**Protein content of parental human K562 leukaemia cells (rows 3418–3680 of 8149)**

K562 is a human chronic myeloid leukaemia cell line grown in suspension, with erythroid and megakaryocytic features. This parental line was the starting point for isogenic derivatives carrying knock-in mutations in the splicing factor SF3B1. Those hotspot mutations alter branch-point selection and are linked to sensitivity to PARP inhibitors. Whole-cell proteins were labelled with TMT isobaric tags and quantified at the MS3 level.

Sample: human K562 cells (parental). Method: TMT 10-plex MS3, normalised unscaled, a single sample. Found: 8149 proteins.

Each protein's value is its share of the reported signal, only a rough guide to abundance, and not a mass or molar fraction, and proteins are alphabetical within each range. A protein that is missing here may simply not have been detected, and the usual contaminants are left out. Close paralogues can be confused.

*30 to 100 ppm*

| gene | protein name |
| --- | --- |
| AAR2 | Protein AAR2 homolog |
| ABCB6 | ATP-binding cassette sub-family B member 6 |
| ABHD14B | Putative protein-lysine deacylase ABHD14B |
| ABRAXAS2 | BRISC complex subunit Abraxas 2 |
| AGAP3 | Arf-GAP with GTPase, ANK repeat and PH domain-containing protein 3 |
| AGO1 | Protein argonaute-1 |
| AL121900.2 |  |
| ALKBH5 | RNA demethylase ALKBH5 |
| ANKZF1 | tRNA endonuclease ANKZF1 |
| ANO6 | Anoctamin-6 |
| ARHGAP15 | Rho GTPase-activating protein 15 |
| ASCC2 | Activating signal cointegrator 1 complex subunit 2 |
| ATP2C1 | Calcium-transporting ATPase type 2C member 1 |
| AURKA | Aurora kinase A |
| BAIAP2L1 | BAR/IMD domain-containing adapter protein 2-like 1 |
| BCS1L | Mitochondrial chaperone BCS1 |
| BLOC1S1 | Biogenesis of lysosome-related organelles complex 1 subunit 1 |
| BUB1 | Mitotic checkpoint serine/threonine-protein kinase BUB1 |
| BUD13 | BUD13 homolog |
| C19orf53 | Leydig cell tumor 10 kDa protein homolog |
| CASP9 | Caspase-9 |
| CBX4 | E3 SUMO-protein ligase CBX4 |
| CCNB2 | G2/mitotic-specific cyclin-B2 |
| CCS | Copper chaperone for superoxide dismutase |
| CEP192 | Centrosomal protein of 192 kDa |
| CFAP36 | Cilia- and flagella-associated protein 36 |
| CFL2 | Cofilin-2 |
| CKAP2L | Cytoskeleton-associated protein 2-like |
| CMC2 | COX assembly mitochondrial protein 2 homolog |
| CNOT4 | CCR4-NOT transcription complex subunit 4 |
| CNOT7 | CCR4-NOT transcription complex subunit 7 |
| COA4 | Cytochrome c oxidase assembly factor 4 homolog, mitochondrial |
| COA7 | Cytochrome c oxidase assembly factor 7 |
| COX17 | Cytochrome c oxidase copper chaperone |
| CRBN | Protein cereblon |
| CTSL | Procathepsin L |
| CWC15 | Spliceosome-associated protein CWC15 homolog |
| CXorf38 | Uncharacterized protein CXorf38 |
| DGKA | Diacylglycerol kinase alpha |
| DGKZ | Diacylglycerol kinase zeta |
| DIS3L2 | DIS3-like exonuclease 2 |
| DNAJC12 | DnaJ homolog subfamily C member 12 |
| DNAJC17 | DnaJ homolog subfamily C member 17 |
| DNAJC6 | Auxilin |
| DNM1 | Dynamin-1 |
| DNPH1 | 5-hydroxymethyl-dUMP N-hydrolase |
| DSG2 | Desmoglein-2 |
| DYNLRB1 | Dynein light chain roadblock-type 1 |
| ECD | Protein ecdysoneless homolog |
| EDC3 | Enhancer of mRNA-decapping protein 3 |
| EIF4ENIF1 | Eukaryotic translation initiation factor 4E transporter |
| ELP6 | Elongator complex protein 6 |
| EMC4 | ER membrane protein complex subunit 4 |
| ERGIC1 | Endoplasmic reticulum-Golgi intermediate compartment protein 1 |
| EXOSC4 | Exosome complex component RRP41 |
| FAM126A | family with sequence similarity 126 member A |
| FAM3C | Protein FAM3C |
| FARS2 | Phenylalanine--tRNA ligase, mitochondrial |
| FBXL20 | F-box/LRR-repeat protein 20 |
| FTSJ1 | tRNA (cytidine(32)/guanosine(34)-2'-O)-methyltransferase |
| FUCA2 | Plasma alpha-L-fucosidase |
| GABARAPL2 | Gamma-aminobutyric acid receptor-associated protein-like 2 |
| GET4 | Golgi to ER traffic protein 4 homolog |
| GGA3 | ADP-ribosylation factor-binding protein GGA3 |
| GIT1 | ARF GTPase-activating protein GIT1 |
| GMPR | GMP reductase 1 |
| GNPNAT1 | Glucosamine 6-phosphate N-acetyltransferase |
| GPSM1 | G-protein-signaling modulator 1 |
| GTF2H4 | General transcription factor IIH subunit 4 |
| GTF3C2 | General transcription factor 3C polypeptide 2 |
| H2AFX | H2A histone family member X |
| HAUS8 | HAUS augmin-like complex subunit 8 |
| HAX1 | HCLS1-associated protein X-1 |
| HMG20A | High mobility group protein 20A |
| HMG20B | SWI/SNF-related matrix-associated actin-dependent regulator of chromatin subfamily E member 1-related |
| HS1BP3 | HCLS1-binding protein 3 |
| HSPA13 | Heat shock 70 kDa protein 13 |
| HTRA2 | Serine protease HTRA2, mitochondrial |
| IFI35 | Interferon-induced 35 kDa protein |
| IKBKB | Inhibitor of nuclear factor kappa-B kinase subunit beta |
| INTS11 | Integrator complex subunit 11 |
| INTS12 | Integrator complex subunit 12 |
| INTS9 | Integrator complex subunit 9 |
| ISY1-RAB43 | ISY1-RAB43 readthrough |
| KAT6A | Histone acetyltransferase KAT6A |
| KAT7 | Histone acetyltransferase KAT7 |
| KATNB1 | Katanin p80 WD40 repeat-containing subunit B1 |
| KIAA1143 | Uncharacterized protein KIAA1143 |
| KIF3A | Kinesin-like protein KIF3A |
| KMT2C | Histone-lysine N-methyltransferase 2C |
| LACTB | Serine beta-lactamase-like protein LACTB, mitochondrial |
| LAMTOR1 | Ragulator complex protein LAMTOR1 |
| LDB1 | LIM domain-binding protein 1 |
| LDLRAP1 | Low density lipoprotein receptor adapter protein 1 |
| LIMD1 | LIM domain-containing protein 1 |
| LIN54 | Protein lin-54 homolog |
| LPCAT3 | Lysophospholipid acyltransferase 5 |
| LRIF1 | Ligand-dependent nuclear receptor-interacting factor 1 |
| LRMP | lymphoid restricted membrane protein |
| LRRC8C | Volume-regulated anion channel subunit LRRC8C |
| LSM7 | U6 snRNA-associated Sm-like protein LSm7 |
| LSR | Lipolysis-stimulated lipoprotein receptor |
| MAGEA1 | Melanoma-associated antigen 1 |
| MAGT1 | Dolichyl-diphosphooligosaccharide--protein glycosyltransferase subunit MAGT1 |
| MAP7 | Ensconsin |
| MASTL | Serine/threonine-protein kinase greatwall |
| MBD1 | Methyl-CpG-binding domain protein 1 |
| MCAT | Malonyl-CoA-acyl carrier protein transacylase, mitochondrial |
| MCM10 | Protein MCM10 homolog |
| MED15 | Mediator of RNA polymerase II transcription subunit 15 |
| MGST3 | Glutathione S-transferase 3, mitochondrial |
| MIF4GD | MIF4G domain-containing protein |
| MPHOSPH6 | M-phase phosphoprotein 6 |
| MRPS10 | Small ribosomal subunit protein uS10m |
| MRPS2 | Small ribosomal subunit protein uS2m |
| MRPS6 | Small ribosomal subunit protein bS6m |
| MRRF | Ribosome-recycling factor, mitochondrial |
| MTCH1 | Mitochondrial carrier homolog 1 |
| MYD88 | Myeloid differentiation primary response protein MyD88 |
| NAA16 | N-alpha-acetyltransferase 16, NatA auxiliary subunit |
| NAGA | Alpha-N-acetylgalactosaminidase |
| NDE1 | Nuclear distribution protein nudE homolog 1 |
| NDUFAF7 | Protein arginine methyltransferase NDUFAF7, mitochondrial |
| NDUFB7 | NADH dehydrogenase [ubiquinone] 1 beta subcomplex subunit 7 |
| NDUFB8 | NADH dehydrogenase [ubiquinone] 1 beta subcomplex subunit 8, mitochondrial |
| NEDD4L | E3 ubiquitin-protein ligase NEDD4-like |
| NFATC2 | Nuclear factor of activated T-cells, cytoplasmic 2 |
| NFRKB | Nuclear factor related to kappa-B-binding protein |
| NHP2 | H/ACA ribonucleoprotein complex subunit 2 |
| NIF3L1 | NIF3-like protein 1 |
| NOP9 | Nucleolar protein 9 |
| NPM3 | Nucleoplasmin-3 |
| NSMCE2 | E3 SUMO-protein ligase NSE2 |
| NSMCE3 | Non-structural maintenance of chromosomes element 3 homolog |
| NSUN4 | 5-cytosine rRNA methyltransferase NSUN4 |
| NUDT9 | ADP-ribose pyrophosphatase, mitochondrial |
| NUP43 | Nucleoporin Nup43 |
| ODF2 | Outer dense fiber protein 2 |
| OFD1 | Centriole and centriolar satellite protein OFD1 |
| OTUD7B | OTU domain-containing protein 7B |
| P4HA2 | Prolyl 4-hydroxylase subunit alpha-2 |
| PACSIN3 | Protein kinase C and casein kinase substrate in neurons protein 3 |
| PAFAH1B2 | Platelet-activating factor acetylhydrolase IB subunit alpha2 |
| PAK4 | Serine/threonine-protein kinase PAK 4 |
| PAPD5 | poly(A) RNA polymerase D5, non-canonical |
| PAXIP1 | PAX-interacting protein 1 |
| PDLIM4 | PDZ and LIM domain protein 4 |
| PDPK1 | 3-phosphoinositide-dependent protein kinase 1 |
| PEX1 | Peroxisomal ATPase PEX1 |
| PGGT1B | Geranylgeranyl transferase type-1 subunit beta |
| PGRMC1 | Membrane-associated progesterone receptor component 1 |
| PHF8 | Histone lysine demethylase PHF8 |
| PIH1D1 | PIH1 domain-containing protein 1 |
| PIP4K2A | Phosphatidylinositol 5-phosphate 4-kinase type-2 alpha |
| PLD3 | 5'-3' exonuclease PLD3 |
| PMS2 | Mismatch repair endonuclease PMS2 |
| PNPLA8 | Calcium-independent phospholipase A2-gamma |
| POLA2 | DNA polymerase alpha subunit B |
| POLDIP2 | Polymerase delta-interacting protein 2 |
| PPP2CA | Serine/threonine-protein phosphatase 2A catalytic subunit alpha isoform |
| PRDM2 | PR domain zinc finger protein 2 |
| PREB | Guanine nucleotide-exchange factor SEC12 |
| PREX1 | Phosphatidylinositol 3,4,5-trisphosphate-dependent Rac exchanger 1 protein |
| PRKAB1 | 5'-AMP-activated protein kinase subunit beta-1 |
| PRKD2 | Serine/threonine-protein kinase D2 |
| PRKRIP1 | PRKR-interacting protein 1 |
| PRPSAP2 | Phosphoribosyl pyrophosphate synthase-associated protein 2 |
| PTDSS1 | Phosphatidylserine synthase 1 |
| PTK7 | Inactive tyrosine-protein kinase 7 |
| PTPRF | Receptor-type tyrosine-protein phosphatase F |
| PURB | Transcriptional regulator protein Pur-beta |
| QRSL1 | Glutamyl-tRNA(Gln) amidotransferase subunit A, mitochondrial |
| QSOX2 | Sulfhydryl oxidase 2 |
| RAB23 | Ras-related protein Rab-23 |
| RAB9A | Ras-related protein Rab-9A |
| RABL3 | Rab-like protein 3 |
| RAI1 | Retinoic acid-induced protein 1 |
| RALBP1 | RalA-binding protein 1 |
| RAP1GAP | Rap1 GTPase-activating protein 1 |
| RAP2C | Ras-related protein Rap-2c |
| RASA2 | Ras GTPase-activating protein 2 |
| RBM42 | RNA-binding protein 42 |
| RCC1L | RCC1-like G exchanging factor-like protein |
| RCOR3 | REST corepressor 3 |
| RDH10 | Retinol dehydrogenase 10 |
| RHOC | Rho-related GTP-binding protein RhoC |
| RIPK2 | Receptor-interacting serine/threonine-protein kinase 2 |
| RMND1 | Required for meiotic nuclear division protein 1 homolog |
| RNASEL | 2-5A-dependent ribonuclease |
| RNF113A | E3 ubiquitin-protein ligase RNF113A |
| RNF114 | E3 ubiquitin-protein ligase RNF114 |
| RPAP2 | Putative RNA polymerase II subunit B1 CTD phosphatase RPAP2 |
| RPE | Ribulose-phosphate 3-epimerase |
| RPP30 | Ribonuclease P protein subunit p30 |
| RRP36 | Ribosomal RNA processing protein 36 homolog |
| RUFY3 | Protein RUFY3 |
| S100A6 | Protein S100-A6 |
| SEC24B | Protein transport protein Sec24B |
| SERINC1 | Serine incorporator 1 |
| SHPRH | E3 ubiquitin-protein ligase SHPRH |
| SKIV2L | Ski2 like RNA helicase |
| SLC25A19 | Mitochondrial thiamine pyrophosphate carrier |
| SLC7A1 | High affinity cationic amino acid transporter 1 |
| SMAD2 | Mothers against decapentaplegic homolog 2 |
| SMAD3 | Mothers against decapentaplegic homolog 3 |
| SMAD4 | Mothers against decapentaplegic homolog 4 |
| SNRPC | U1 small nuclear ribonucleoprotein C |
| SNX8 | Sorting nexin-8 |
| SORBS1 | Sorbin and SH3 domain-containing protein 1 |
| SPAG7 | Sperm-associated antigen 7 |
| SPN | Leukosialin |
| SPOUT1 | 28S rRNA (uridine-N(3))-methyltransferase |
| SRA1 | Steroid receptor RNA activator 1 |
| SSR4 | Translocon-associated protein subunit delta |
| SSX2IP | Afadin- and alpha-actinin-binding protein |
| STK10 | Serine/threonine-protein kinase 10 |
| STRIP1 | Striatin-interacting protein 1 |
| STRN4 | Striatin-4 |
| SUDS3 | Sin3 histone deacetylase corepressor complex component SDS3 |
| SYNJ2 | Synaptojanin-2 |
| TAF1 | Transcription initiation factor TFIID subunit 1 |
| TAOK1 | Serine/threonine-protein kinase TAO1 |
| TDRKH | Tudor and KH domain-containing protein |
| TEC | Tyrosine-protein kinase Tec |
| TGFB1 | Transforming growth factor beta-1 proprotein |
| TGFBRAP1 | Transforming growth factor-beta receptor-associated protein 1 |
| THAP12 | 52 kDa repressor of the inhibitor of the protein kinase |
| THG1L | Probable tRNA(His) guanylyltransferase |
| TIMM23 | Mitochondrial import inner membrane translocase subunit Tim23 |
| TIMMDC1 | Complex I assembly factor TIMMDC1, mitochondrial |
| TLDC1 | TBC/LysM-associated domain containing 1 |
| TMEM106B | Transmembrane protein 106B |
| TMEM126A | Transmembrane protein 126A |
| TMX3 | Protein disulfide-isomerase TMX3 |
| TNRC6B | Trinucleotide repeat-containing gene 6B protein |
| TRAM1 | Translocating chain-associated membrane protein 1 |
| TRAPPC12 | Trafficking protein particle complex subunit 12 |
| TRIM4 | E3 ubiquitin-protein ligase TRIM4 |
| TTF1 | Transcription termination factor 1 |
| TUBG1 | Tubulin gamma-1 chain |
| TUBGCP4 | Gamma-tubulin complex component 4 |
| TXNL4A | Thioredoxin-like protein 4A |
| UBE2G1 | Ubiquitin-conjugating enzyme E2 G1 |
| UBE2Z | Ubiquitin-conjugating enzyme E2 Z |
| UCK2 | Uridine-cytidine kinase 2 |
| UFC1 | Ubiquitin-fold modifier-conjugating enzyme 1 |
| UHRF1BP1L | UHRF1 binding protein 1 like |
| UQCR10 | Cytochrome b-c1 complex subunit 9 |
| URI1 | Unconventional prefoldin RPB5 interactor 1 |
| UVRAG | UV radiation resistance-associated gene protein |
| VPS25 | Vacuolar protein-sorting-associated protein 25 |
| VPS36 | Vacuolar protein-sorting-associated protein 36 |
| WARS2 | Tryptophan--tRNA ligase, mitochondrial |
| WDR41 | WD repeat-containing protein 41 |
| WDR76 | WD repeat-containing protein 76 |
| WDR92 | WD repeat domain 92 |
| WIPF1 | WAS/WASL-interacting protein family member 1 |
| WIPI2 | WD repeat domain phosphoinositide-interacting protein 2 |
| WWP2 | NEDD4-like E3 ubiquitin-protein ligase WWP2 |
| XRCC4 | DNA repair protein XRCC4 |
| YDJC | Carbohydrate deacetylase |
| YTHDF1 | YTH domain-containing family protein 1 |
| ZEB2 | Zinc finger E-box-binding homeobox 2 |